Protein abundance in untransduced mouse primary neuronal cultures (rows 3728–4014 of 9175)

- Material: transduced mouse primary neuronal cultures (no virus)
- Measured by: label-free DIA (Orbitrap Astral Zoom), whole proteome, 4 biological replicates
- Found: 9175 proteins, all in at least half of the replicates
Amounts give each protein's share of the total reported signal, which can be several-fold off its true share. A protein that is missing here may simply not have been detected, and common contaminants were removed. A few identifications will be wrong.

| Rank | Gene | Protein id | Name | Amount (ppm) |
| --- | --- | --- | --- | --- |
| 3728 | Msl1 | Q6PDM1 | Male-specific lethal 1 homolog | 26 |
| 3729 | Emd | O08579 | Emerin | 26 |
| 3730 | Cdk13 | Q69ZA1 | Cyclin-dependent kinase 13 | 26 |
| 3731 | Lactb | Q9EP89 | Serine beta-lactamase-like protein LACTB, mitochondrial | 26 |
| 3732 | Ift88 | Q61371 | Intraflagellar transport protein 88 homolog | 26 |
| 3733 | Pfdn1 | Q9CWM4 | Prefoldin subunit 1 | 26 |
| 3734 | Fat3 | Q8BNA6 | Protocadherin Fat 3 | 26 |
| 3735 | Rrp1b | Q91YK2 | Ribosomal RNA processing protein 1 homolog B | 26 |
| 3736 | Polr2a | P08775 | DNA-directed RNA polymerase II subunit RPB1 | 26 |
| 3737 | Prrc2b | Q7TPM1 | Protein PRRC2B | 26 |
| 3738 | Gtpbp4 | Q99ME9 | GTP-binding protein 4 | 26 |
| 3739 | Qsox2 | Q3TMX7 | Sulfhydryl oxidase 2 | 26 |
| 3740 | Bpgm | P15327 | Bisphosphoglycerate mutase | 26 |
| 3741 | Itpkc | Q7TS72 | Inositol-trisphosphate 3-kinase C | 26 |
| 3742 | Prr3 | Q811B5 | Proline-rich protein 3 | 26 |
| 3743 | Atp8a2 | P98200 | Phospholipid-transporting ATPase IB | 26 |
| 3744 | Astn1 | Q61137 | Astrotactin-1 | 26 |
| 3745 | Pde12 | Q3TIU4 | 2',5'-phosphodiesterase 12 | 26 |
| 3746 | Slc24a2 | Q8BUN9 | Sodium/potassium/calcium exchanger 2 | 26 |
| 3747 | Plbd2 | Q3TCN2 | Putative phospholipase B-like 2 | 26 |
| 3748 | Bcar1 | Q61140 | Breast cancer anti-estrogen resistance protein 1 | 26 |
| 3749 | Vps37a | Q8CHS8 | Vacuolar protein sorting-associated protein 37A | 26 |
| 3750 | Fyttd1 | Q91Z49 | UAP56-interacting factor | 25 |
| 3751 | Smarca2 | Q6DIC0 | SWI/SNF-related matrix-associated actin-dependent regulator of chromatin subfamily A member 2 | 25 |
| 3752 | Rcn1 | Q05186 | Reticulocalbin-1 | 25 |
| 3753 | Tex30 | Q3TUU5 | Testis-expressed protein 30 | 25 |
| 3754 | Atrn | Q9WU60 | Attractin | 25 |
| 3755 | Pex16 | Q91XC9 | Peroxisomal membrane protein PEX16 | 25 |
| 3756 | Dipk1a | Q9D6I7 | Divergent protein kinase domain 1A | 25 |
| 3757 | Nras | P08556 | GTPase NRas | 25 |
| 3758 | Ring1 | O35730 | E3 ubiquitin-protein ligase RING1 | 25 |
| 3759 | Uprt | B1AVZ0 | Uracil phosphoribosyltransferase homolog | 25 |
| 3760 | Usp22 | Q5DU02 | Ubiquitin carboxyl-terminal hydrolase 22 | 25 |
| 3761 | Nol9 | Q3TZX8 | Polynucleotide 5'-hydroxyl-kinase NOL9 | 25 |
| 3762 | Hmgn2 | P09602 | Non-histone chromosomal protein HMG-17 | 25 |
| 3763 | Agpat5 | Q9D1E8 | 1-acyl-sn-glycerol-3-phosphate acyltransferase epsilon | 25 |
| 3764 | Tmpo | Tmpo |  | 25 |
| 3765 | Gspt2 | Q149F3 | Eukaryotic peptide chain release factor GTP-binding subunit ERF3B | 25 |
| 3766 | Stam2 | O88811 | Signal transducing adapter molecule 2 | 25 |
| 3767 | Tbc1d9b | Q5SVR0 | TBC1 domain family member 9B | 25 |
| 3768 | Cyb5b | Q9CQX2 | Cytochrome b5 type B | 25 |
| 3769 | Mfn1 | Q811U4 | Mitofusin-1 | 25 |
| 3770 | Dennd10 | Q9D8N2 | DENN domain-containing protein 10 | 25 |
| 3771 | Pih1d1 | Q9CQJ2 | PIH1 domain-containing protein 1 | 25 |
| 3772 | Galns | Q571E4 | N-acetylgalactosamine-6-sulfatase | 25 |
| 3773 | Hid1 | Q8R1F6 | Protein HID1 | 25 |
| 3774 | Maea | Q4VC33 | E3 ubiquitin-protein transferase MAEA | 25 |
| 3775 | Cpeb2 | Q812E0 | Cytoplasmic polyadenylation element-binding protein 2 | 25 |
| 3776 | Tp53bp2 | Q8CG79 | Apoptosis-stimulating of p53 protein 2 | 25 |
| 3777 | Znhit2 | Q9QY66 | Zinc finger HIT domain-containing protein 2 | 25 |
| 3778 | Yars2 | Q8BYL4 | Tyrosine--tRNA ligase, mitochondrial | 25 |
| 3779 | Fmn2 | Q9JL04 | Formin-2 | 25 |
| 3780 | Chmp1b1 | Q99LU0 | Charged multivesicular body protein 1B1 | 25 |
| 3781 | Bmerb1 | Q8R1Y2 | bMERB domain-containing protein 1 | 25 |
| 3782 | Clcn7 | O70496 | H(+)/Cl(-) exchange transporter 7 | 25 |
| 3783 | Xab2 | Q9DCD2 | Pre-mRNA-splicing factor SYF1 | 25 |
| 3784 | Lzts3 | A2AHG0 | Leucine zipper putative tumor suppressor 3 | 25 |
| 3785 | Fntb | Q8K2I1 | Protein farnesyltransferase subunit beta | 25 |
| 3786 | Ccnk | O88874 | Cyclin-K | 25 |
| 3787 | Dmwd | Q08274 | Dystrophia myotonica WD repeat-containing protein | 25 |
| 3788 | Gan | Q8CA72 | Gigaxonin | 25 |
| 3789 | Cstf1 | Q99LC2 | Cleavage stimulation factor subunit 1 | 25 |
| 3790 | Grip2 | Grip2 |  | 25 |
| 3791 | Krr1 | Q8BGA5 | KRR1 small subunit processome component homolog | 25 |
| 3792 | Apeh | Q8R146 | Acylamino-acid-releasing enzyme | 25 |
| 3793 | Mapk8ip1 | Q9WVI9 | C-Jun-amino-terminal kinase-interacting protein 1 | 25 |
| 3794 | Ankrd13c | Q3UX43 | Ankyrin repeat domain-containing protein 13C | 25 |
| 3795 | Elovl5 | Q8BHI7 | Very long chain fatty acid elongase 5 | 25 |
| 3796 | Lmtk2 | Q3TYD6 | Serine/threonine-protein kinase LMTK2 | 25 |
| 3797 | Sec63 | Q8VHE0 | Translocation protein SEC63 homolog | 25 |
| 3798 | Phlda3 | Q9WV95 | Pleckstrin homology-like domain family A member 3 | 25 |
| 3799 | Lsm3 | P62311 | U6 snRNA-associated Sm-like protein LSm3 | 25 |
| 3800 | Mri1 | Q9CQT1 | Methylthioribose-1-phosphate isomerase | 25 |
| 3801 | Cadm4 | Q8R464 | Cell adhesion molecule 4 | 25 |
| 3802 | Elmod2 | Q8BGF6 | ELMO domain-containing protein 2 | 25 |
| 3803 | Abl2 | Q4JIM5 | Tyrosine-protein kinase ABL2 | 25 |
| 3804 | Rab31 | Q921E2 | Ras-related protein Rab-31 | 25 |
| 3805 | Fermt2 | Q8CIB5 | Fermitin family homolog 2 | 25 |
| 3806 | Lhfpl4 | Q5U4E0 | LHFPL tetraspan subfamily member 4 protein | 25 |
| 3807 | Coa8 | Q9CQW7 | Cytochrome c oxidase assembly factor 8 | 25 |
| 3808 | Lrfn4 | Q80XU8 | Leucine-rich repeat and fibronectin type-III domain-containing protein 4 | 25 |
| 3809 | Mmaa | Q8C7H1 | Methylmalonic aciduria type A homolog, mitochondrial | 25 |
| 3810 | Scrib | Q80U72 | Protein scribble homolog | 25 |
| 3811 | Arih1 | Q9Z1K5 | E3 ubiquitin-protein ligase ARIH1 | 25 |
| 3812 | Cntn2 | Q61330 | Contactin-2 | 25 |
| 3813 | Srsf11 | Srsf11 |  | 25 |
| 3814 | Polr2b | Q8CFI7 | DNA-directed RNA polymerase II subunit RPB2 | 25 |
| 3815 | Jakmip3 | Q5DTN8 | Janus kinase and microtubule-interacting protein 3 | 25 |
| 3816 | Vgf | Q0VGU4 | Neurosecretory protein VGF | 25 |
| 3817 | Gas2l1 | Q8JZP9 | GAS2-like protein 1 | 25 |
| 3818 | Cybc1 | Q3TYS2 | Cytochrome b-245 chaperone 1 | 25 |
| 3819 | Camkk2 | Q8C078 | Calcium/calmodulin-dependent protein kinase kinase 2 | 25 |
| 3820 | Gabra3 | P26049 | Gamma-aminobutyric acid receptor subunit alpha-3 | 25 |
| 3821 | Cdkl5 | Q3UTQ8 | Cyclin-dependent kinase-like 5 | 25 |
| 3822 | Tbc1d7 | Q9D0K0 | TBC1 domain family member 7 | 25 |
| 3823 | Zc3h18 | Q0P678 | Zinc finger CCCH domain-containing protein 18 | 25 |
| 3824 | Dchs1 | E9PVD3 | Protocadherin-16 | 25 |
| 3825 | Ubl4a | P21126 | Ubiquitin-like protein 4A | 24 |
| 3826 | Celf6 | Q7TN33 | CUGBP Elav-like family member 6 | 24 |
| 3827 | Dlgap3 | Q6PFD5 | Disks large-associated protein 3 | 24 |
| 3828 | Mmut | P16332 | Methylmalonyl-CoA mutase, mitochondrial | 24 |
| 3829 | Pcdh8 | Q7TSK3 | Protocadherin-8 | 24 |
| 3830 | Snx25 | Q3ZT31 | Sorting nexin-25 | 24 |
| 3831 | Rps6ka3 | P18654 | Ribosomal protein S6 kinase alpha-3 | 24 |
| 3832 | Eif2b3 | Eif2b3 |  | 24 |
| 3833 | Wdr45b | Q9CR39 | WD repeat domain phosphoinositide-interacting protein 3 | 24 |
| 3834 | Lmbrd2 | Q8C561 | G-protein coupled receptor-associated protein LMBRD2 | 24 |
| 3835 | Prps2 | Q9CS42 | Ribose-phosphate pyrophosphokinase 2 | 24 |
| 3836 | Nob1 | Q8BW10 | RNA-binding protein NOB1 | 24 |
| 3837 | Snx17 | Q8BVL3 | Sorting nexin-17 | 24 |
| 3838 | Timm22 | Q9CQ85 | Mitochondrial import inner membrane translocase subunit Tim22 | 24 |
| 3839 | Basp1 | Q91XV3 | Brain acid soluble protein 1 | 24 |
| 3840 | Acyp2 | P56375 | Acylphosphatase-2 | 24 |
| 3841 | Cuedc2 | Q9CXX9 | CUE domain-containing protein 2 | 24 |
| 3842 | Scyl1 | Q9EQC5 | N-terminal kinase-like protein | 24 |
| 3843 | Ube2f | Q9CY34 | NEDD8-conjugating enzyme UBE2F | 24 |
| 3844 | Smarcc1 | P97496 | SWI/SNF complex subunit SMARCC1 | 24 |
| 3845 | Col26a1 | Q91VF6 | Collagen alpha-1(XXVI) chain | 24 |
| 3846 | Spin1 | Q61142 | Spindlin-1 | 24 |
| 3847 | Phf21a | Q6ZPK0 | PHD finger protein 21A | 24 |
| 3848 | Urb2 | Urb2 |  | 24 |
| 3849 | Kpna1 | Q60960 | Importin subunit alpha-5 | 24 |
| 3850 | Setd2 | E9Q5F9 | Histone-lysine N-methyltransferase SETD2 | 24 |
| 3851 | Rela | Q04207 | Transcription factor p65 | 24 |
| 3852 | Wipi2 | Q80W47 | WD repeat domain phosphoinositide-interacting protein 2 | 24 |
| 3853 | Ciapin1 | Q8WTY4 | Anamorsin | 24 |
| 3854 | Wrnip1 | Q91XU0 | ATPase WRNIP1 | 24 |
| 3855 | Kbtbd3 | Q8BHI4 | Kelch repeat and BTB domain-containing protein 3 | 24 |
| 3856 | Fundc1 | Q9DB70 | FUN14 domain-containing protein 1 | 24 |
| 3857 | Ephb2 | P54763 | Ephrin type-B receptor 2 | 24 |
| 3858 | Spns1 | Q8R0G7 | Protein spinster homolog 1 | 24 |
| 3859 | Kcnb2 | A6H8H5 | Potassium voltage-gated channel subfamily B member 2 | 24 |
| 3860 | Ehbp1 | Q69ZW3 | EH domain-binding protein 1 | 24 |
| 3861 | Tpgs1 | Q99MS8 | Tubulin polyglutamylase complex subunit 1 | 24 |
| 3862 | Clvs1 | Q9D4C9 | Clavesin-1 | 24 |
| 3863 | Aktip | Q64362 | AKT-interacting protein | 24 |
| 3864 | Gabra5 | Q8BHJ7 | Gamma-aminobutyric acid receptor subunit alpha-5 | 24 |
| 3865 | Ppp2r2c | Q8BG02 | Serine/threonine-protein phosphatase 2A 55 kDa regulatory subunit B gamma isoform | 24 |
| 3866 | Cdr2l | A2A6T1 | Cerebellar degeneration-related protein 2-like | 24 |
| 3867 | Stx18 | Q8VDS8 | Syntaxin-18 | 24 |
| 3868 | Glmn | Q8BZM1 | Glomulin | 24 |
| 3869 | Clec16a | Q80U30 | Protein CLEC16A | 24 |
| 3870 | M6pr | P24668 | Cation-dependent mannose-6-phosphate receptor | 24 |
| 3871 | Atg2a | Q6P4T0 | Autophagy-related protein 2 homolog A | 24 |
| 3872 | Pik3c3 | Q6PF93 | Phosphatidylinositol 3-kinase catalytic subunit type 3 | 24 |
| 3873 | Ntng2 | Q8R4F1 | Netrin-G2 | 24 |
| 3874 | Inpp5j | P59644 | Phosphatidylinositol 4,5-bisphosphate 5-phosphatase A | 24 |
| 3875 | Ubap2 | Q91VX2 | Ubiquitin-associated protein 2 | 24 |
| 3876 | Ptdss1 | Q99LH2 | Phosphatidylserine synthase 1 | 24 |
| 3877 | Nup107 | Q8BH74 | Nuclear pore complex protein Nup107 | 24 |
| 3878 | Adgrb1 | Q3UHD1 | Adhesion G protein-coupled receptor B1 | 24 |
| 3879 | Toe1 | Q9D2E2 | Target of EGR1 protein 1 | 24 |
| 3880 | Epha6 | Q62413 | Ephrin type-A receptor 6 | 24 |
| 3881 | Ate1 | Q9Z2A5 | Arginyl-tRNA--protein transferase 1 | 24 |
| 3882 | Cpox | P36552 | Oxygen-dependent coproporphyrinogen-III oxidase, mitochondrial | 24 |
| 3883 | Paip1 | Q8VE62 | Polyadenylate-binding protein-interacting protein 1 | 24 |
| 3884 | Pithd1 | Q8BWR2 | PITH domain-containing protein 1 | 24 |
| 3885 | Scyl3 | Q9DBQ7 | Protein-associating with the carboxyl-terminal domain of ezrin | 24 |
| 3886 | Dtymk | P97930 | Thymidylate kinase | 24 |
| 3887 | Slc25a24 | Q8BMD8 | Mitochondrial adenyl nucleotide antiporter SLC25A24 | 24 |
| 3888 | Mrpl57 | Q9CQF8 | Large ribosomal subunit protein mL63 | 24 |
| 3889 | Telo2 | Q9DC40 | Telomere length regulation protein TEL2 homolog | 24 |
| 3890 | Mbd3 | Q9Z2D8 | Methyl-CpG-binding domain protein 3 | 24 |
| 3891 | Wdr36 | Wdr36 |  | 24 |
| 3892 | Pwp2 | Q8BU03 | Periodic tryptophan protein 2 homolog | 24 |
| 3893 | Rnf123 | Q5XPI3 | E3 ubiquitin-protein ligase RNF123 | 24 |
| 3894 | Smyd3 | Q9CWR2 | Histone-lysine N-methyltransferase SMYD3 | 24 |
| 3895 | Adipoq | Q60994 | Adiponectin | 24 |
| 3896 | Irf2bp1 | Q8R3Y8 | Interferon regulatory factor 2-binding protein 1 | 24 |
| 3897 | Fbxo2 | Q80UW2 | F-box only protein 2 | 24 |
| 3898 | Slc4a7 | Q8BTY2 | Sodium bicarbonate cotransporter 3 | 24 |
| 3899 | Sephs1 | Q8BH69 | Selenide, water dikinase 1 | 24 |
| 3900 | Ptp4a2 | O70274 | Protein tyrosine phosphatase type IVA 2 | 24 |
| 3901 | Zdhhc17 | Q80TN5 | Palmitoyltransferase ZDHHC17 | 23 |
| 3902 | TMEM229B | Q8BFQ2 | Transmembrane protein 229B | 23 |
| 3903 | Trpm3 | J9SQF3 | Transient receptor potential cation channel subfamily M member 3 | 23 |
| 3904 | Katnb1 | Q8BG40 | Katanin p80 WD40 repeat-containing subunit B1 | 23 |
| 3905 | Bop1 | P97452 | Ribosome biogenesis protein BOP1 | 23 |
| 3906 | Mtg1 | Q8R2R6 | Mitochondrial ribosome-associated GTPase 1 | 23 |
| 3907 | Ndst1 | Q3UHN9 | Bifunctional heparan sulfate N-deacetylase/N-sulfotransferase 1 | 23 |
| 3908 | Bloc1s1 | O55102 | Biogenesis of lysosome-related organelles complex 1 subunit 1 | 23 |
| 3909 | Slc7a1 | Q09143 | High affinity cationic amino acid transporter 1 | 23 |
| 3910 | Tigar | Q8BZA9 | Fructose-2,6-bisphosphatase TIGAR | 23 |
| 3911 | Dmac1 | Q9CQ00 | Distal membrane-arm assembly complex protein 1 | 23 |
| 3912 | Fut8 | Q9WTS2 | Alpha-(1,6)-fucosyltransferase | 23 |
| 3913 | Eif2a | Q8BJW6 | Eukaryotic translation initiation factor 2A | 23 |
| 3914 | Gla | P51569 | Alpha-galactosidase A | 23 |
| 3915 | Aup1 | P70295 | Lipid droplet-regulating VLDL assembly factor AUP1 | 23 |
| 3916 | Commd3 | Q63829 | COMM domain-containing protein 3 | 23 |
| 3917 | Fam114a2 | Q8VE88 | Protein FAM114A2 | 23 |
| 3918 | Cbl | P22682 | E3 ubiquitin-protein ligase CBL | 23 |
| 3919 | Mad2l1bp | Q9DCX1 | MAD2L1-binding protein | 23 |
| 3920 | Foxk1 | P42128 | Forkhead box protein K1 | 23 |
| 3921 | Tle5 | P63002 | TLE family member 5 | 23 |
| 3922 | Morc2a | Q69ZX6 | ATPase MORC2A | 23 |
| 3923 | Clstn1 | Q9EPL2 | Calsyntenin-1 | 23 |
| 3924 | Ascc1 | Q9D8Z1 | Activating signal cointegrator 1 complex subunit 1 | 23 |
| 3925 | Elmo2 | Q8BHL5 | Engulfment and cell motility protein 2 | 23 |
| 3926 | Nccrp1 | G3X9C2 | F-box only protein 50 | 23 |
| 3927 | Ppwd1 | Q8CEC6 | Peptidylprolyl isomerase domain and WD repeat-containing protein 1 | 23 |
| 3928 | Trappc13 | Q3TIR1 | Trafficking protein particle complex subunit 13 | 23 |
| 3929 | Hycc1 | Q6P9N1 | Hyccin | 23 |
| 3930 | Dlg5 | E9Q9R9 | Disks large homolog 5 | 23 |
| 3931 | Arl15 | Q8BGR6 | ADP-ribosylation factor-like protein 15 | 23 |
| 3932 | Clstn2 | Q9ER65 | Calsyntenin-2 | 23 |
| 3933 | Fez1 | Q8K0X8 | Fasciculation and elongation protein zeta-1 | 23 |
| 3934 | Yipf4 | Q8C407 | Protein YIPF4 | 23 |
| 3935 | Zmynd8 | Zmynd8 |  | 23 |
| 3936 | Aldh16a1 | Q571I9 | Aldehyde dehydrogenase family 16 member A1 | 23 |
| 3937 | Gucy1a2 | Gucy1a2 |  | 23 |
| 3938 | Rbm8a | Q9CWZ3 | RNA-binding protein 8A | 23 |
| 3939 | Ppp1r8 | Q8R3G1 | Nuclear inhibitor of protein phosphatase 1 | 23 |
| 3940 | Ston2 | Q8BZ60 | Stonin-2 | 23 |
| 3941 | Stmn4 | P63042 | Stathmin-4 | 23 |
| 3942 | Hsdl2 | Q2TPA8 | Hydroxysteroid dehydrogenase-like protein 2 | 23 |
| 3943 | Pex10 | B1AUE5 | Peroxisome biogenesis factor 10 | 23 |
| 3944 | Pgap4 | Q91YV9 | GPI-N-acetylgalactosamine transferase PGAP4 | 23 |
| 3945 | Ccdc91 | Q9D8L5 | Coiled-coil domain-containing protein 91 | 23 |
| 3946 | Bckdhb | Q6P3A8 | 2-oxoisovalerate dehydrogenase subunit beta, mitochondrial | 23 |
| 3947 | Wdr11 | Q8K1X1 | WD repeat-containing protein 11 | 23 |
| 3948 | Rtl6 | Q505G4 | Retrotransposon Gag-like protein 6 | 23 |
| 3949 | Pigu | Q8K358 | GPI-anchor transamidase component PIGU | 23 |
| 3950 | Ints1 | Q6P4S8 | Integrator complex subunit 1 | 23 |
| 3951 | Arl5a | Q80ZU0 | ADP-ribosylation factor-like protein 5A | 23 |
| 3952 | Lrrtm4 | Q80XG9 | Leucine-rich repeat transmembrane neuronal protein 4 | 23 |
| 3953 | Psph | Q99LS3 | Phosphoserine phosphatase | 23 |
| 3954 | Pcdh9 | Pcdh9 |  | 23 |
| 3955 | Tbcc | Q8VCN9 | Tubulin-specific chaperone C | 23 |
| 3956 | Itpk1 | Q8BYN3 | Inositol-tetrakisphosphate 1-kinase | 23 |
| 3957 | Ptpn4 | Q9WU22 | Tyrosine-protein phosphatase non-receptor type 4 | 23 |
| 3958 | Phip | Q8VDD9 | PH-interacting protein | 23 |
| 3959 | Tubgcp4 | Q9D4F8 | Gamma-tubulin complex component 4 | 23 |
| 3960 | Coil | Q5SU73 | Coilin | 23 |
| 3961 | Isoc2a | P85094 | Isochorismatase domain-containing protein 2A | 23 |
| 3962 | Rbsn | Q80Y56 | Rabenosyn-5 | 23 |
| 3963 | Rundc3b | Q6PDC0 | RUN domain-containing protein 3B | 23 |
| 3964 | Sirt5 | Q8K2C6 | NAD-dependent protein deacylase sirtuin-5, mitochondrial | 23 |
| 3965 | Cog4 | Q8R1U1 | Conserved oligomeric Golgi complex subunit 4 | 23 |
| 3966 | Grsf1 | Q8C5Q4 | G-rich sequence factor 1 | 23 |
| 3967 | Nxf1 | Q99JX7 | Nuclear RNA export factor 1 | 23 |
| 3968 | Memo1 | Q91VH6 | Protein MEMO1 | 23 |
| 3969 | Efhd2 | Q9D8Y0 | EF-hand domain-containing protein D2 | 23 |
| 3970 | Abca3 | Q8R420 | Phospholipid-transporting ATPase ABCA3 | 23 |
| 3971 | Smpd4 | Q6ZPR5 | Sphingomyelin phosphodiesterase 4 | 23 |
| 3972 | Rnf2 | Q9CQJ4 | E3 ubiquitin-protein ligase RING2 | 23 |
| 3973 | Fahd1 | Q8R0F8 | Oxaloacetate tautomerase FAHD1, mitochondrial | 23 |
| 3974 | Arhgap26 | Q6ZQ82 | Rho GTPase-activating protein 26 | 23 |
| 3975 | Enpp5 | Q9EQG7 | Ectonucleotide pyrophosphatase/phosphodiesterase family member 5 | 23 |
| 3976 | Sec14l1 | A8Y5H7 | SEC14-like protein 1 | 23 |
| 3977 | Pdcd4 | Q61823 | Programmed cell death protein 4 | 23 |
| 3978 | Mterf2 | Q8BKY8 | Transcription termination factor 2, mitochondrial | 23 |
| 3979 | Rab24 | P35290 | Ras-related protein Rab-24 | 22 |
| 3980 | Ttc8 | Q8VD72 | Tetratricopeptide repeat protein 8 | 22 |
| 3981 | Tbc1d9 | Q3UYK3 | TBC1 domain family member 9 | 22 |
| 3982 | Grin2b | Q01097 | Glutamate receptor ionotropic, NMDA 2B | 22 |
| 3983 | Tomm7 | Q9D173 | Mitochondrial import receptor subunit TOM7 homolog | 22 |
| 3984 | Cenpa | O35216 | Histone H3-like centromeric protein A | 22 |
| 3985 | Tasor | Q69ZR9 | Protein TASOR | 22 |
| 3986 | Pgrmc2 | Q80UU9 | Membrane-associated progesterone receptor component 2 | 22 |
| 3987 | Zc3h15 | Q3TIV5 | Zinc finger CCCH domain-containing protein 15 | 22 |
| 3988 | Trappc11 | B2RXC1 | Trafficking protein particle complex subunit 11 | 22 |
| 3989 | Lpl | P11152 | Lipoprotein lipase | 22 |
| 3990 | Pcsk1 | P63239 | Neuroendocrine convertase 1 | 22 |
| 3991 | Ccdc136 | Q3TVA9 | Coiled-coil domain-containing protein 136 | 22 |
| 3992 | Tbck | Q8BM85 | TBC domain-containing protein kinase-like protein | 22 |
| 3993 | St3gal5 | O88829 | Lactosylceramide alpha-2,3-sialyltransferase | 22 |
| 3994 | Cacna1e | Q61290 | Voltage-dependent R-type calcium channel subunit alpha-1E | 22 |
| 3995 | Rimoc1 | Q8BR90 | RAB7A-interacting MON1-CCZ1 complex subunit 1 | 22 |
| 3996 | Rcan3 | Q9JKK0 | Calcipressin-3 | 22 |
| 3997 | Dlgap1 | Q9D415 | Disks large-associated protein 1 | 22 |
| 3998 | Pacs2 | Q3V3Q7 | Phosphofurin acidic cluster sorting protein 2 | 22 |
| 3999 | Lrch2 | Q3UMG5 | Leucine-rich repeat and calponin homology domain-containing protein 2 | 22 |
| 4000 | Nucb1 | Q02819 | Nucleobindin-1 | 22 |
| 4001 | Rab3gap1 | Q80UJ7 | Rab3 GTPase-activating protein catalytic subunit | 22 |
| 4002 | Gabarap | Q9DCD6 | Gamma-aminobutyric acid receptor-associated protein | 22 |
| 4003 | Urod | P70697 | Uroporphyrinogen decarboxylase | 22 |
| 4004 | Satb2 | Q8VI24 | DNA-binding protein SATB2 | 22 |
| 4005 | Ints5 | Q8CHT3 | Integrator complex subunit 5 | 22 |
| 4006 | Atg13 | Q91YI1 | Autophagy-related protein 13 | 22 |
| 4007 | Cyfip1 | Q7TMB8 | Cytoplasmic FMR1-interacting protein 1 | 22 |
| 4008 | Slitrk4 | Q810B8 | SLIT and NTRK-like protein 4 | 22 |
| 4009 | Cep41 | Q99NF3 | Centrosomal protein of 41 kDa | 22 |
| 4010 | Ankrd17 | Q99NH0 | Ankyrin repeat domain-containing protein 17 | 22 |
| 4011 | Ipo8 | Q7TMY7 | Importin-8 | 22 |
| 4012 | Slc25a17 | O70579 | Peroxisomal membrane protein PMP34 | 22 |
| 4013 | Slc22a23 | Q3UHH2 | Solute carrier family 22 member 23 | 22 |
| 4014 | Cadps2 | Q8BYR5 | Calcium-dependent secretion activator 2 | 22 |